# Cupriavidus necator katG – Catalase-peroxidase [Q0K815]

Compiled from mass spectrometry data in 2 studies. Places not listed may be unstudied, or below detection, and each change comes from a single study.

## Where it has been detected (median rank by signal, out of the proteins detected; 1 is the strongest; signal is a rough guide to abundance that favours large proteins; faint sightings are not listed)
• cultured cells  rank 240 of 3100 (2 studies, 180 to 300)

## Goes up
• 5% CO2 vs 0.05% CO2 [Cupriavidus necator H16 strain 2071 autotrophic cultures]: 2.2x (n=3)

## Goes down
• dilution rate 0.25 per h vs 0.05 per h, both fructose-limited [Cupriavidus necator H16 cells from substrate-limited chemostats]: 2.3x (n=4)